SAM domain-containing protein (Tc00.1047053508153.460) in Trypanosoma cruzi

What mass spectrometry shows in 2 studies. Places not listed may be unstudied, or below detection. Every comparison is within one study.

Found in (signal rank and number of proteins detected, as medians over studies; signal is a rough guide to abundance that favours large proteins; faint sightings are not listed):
• epimastigotes | no. 580 of 7500 (1 study)
• amastigotes | no. 780 of 4700 (1 study)
• trypomastigotes | no. 750 of 3400 (1 study)
• cultured cells | no. 860 of 1900 (1 study)
• cultured cells | no. 960 of 1900 (1 study)

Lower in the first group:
• amastigote vs epimastigote stage [Trypanosoma cruzi CL Brener parasites]: 1.6× (n=8)